## SLC4A4 Electrogenic sodium bicarbonate cotransporter 1, Bos taurus

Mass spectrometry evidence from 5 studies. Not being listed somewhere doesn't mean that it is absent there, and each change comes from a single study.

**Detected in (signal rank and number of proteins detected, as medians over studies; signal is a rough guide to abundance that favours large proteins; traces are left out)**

- kidney: no. 150 of 5200 (1 study)
- arcuate nucleus: no. 490 of 4300 (1 study)
- cerebral cortex: no. 680 of 1200 (1 study)
- submandibular gland: no. 2100 of 3100 (1 study)

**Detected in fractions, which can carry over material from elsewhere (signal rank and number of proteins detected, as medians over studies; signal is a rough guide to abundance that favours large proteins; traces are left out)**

- rod outer segments, membranes: no. 500 of 2900 (1 study)